**AhpC/TSA family protein (PP_2700), Pseudomonas putida**

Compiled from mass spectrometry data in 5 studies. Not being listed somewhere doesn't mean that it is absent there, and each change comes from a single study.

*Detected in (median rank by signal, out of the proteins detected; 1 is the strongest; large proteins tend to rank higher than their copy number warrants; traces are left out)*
- cultured cells; no. 1500 of 2300 (4 studies, 1100 to 2100)

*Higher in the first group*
- p-coumarate added to D-alanine and L-malate vs D-alanine and L-malate alone, in engineered Pseudomonas putida KT2440 strain grown in M9 minimal medium: 5.5× (n=3)

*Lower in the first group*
- L-malate added to D-alanine vs D-alanine alone, in engineered Pseudomonas putida KT2440 strain grown in M9 minimal medium: 3.7× (n=3)
- 48 h vs 8 h in deepwell plates, in Pseudomonas putida KT2440 engineered strain 2595: 4.1× (n=3)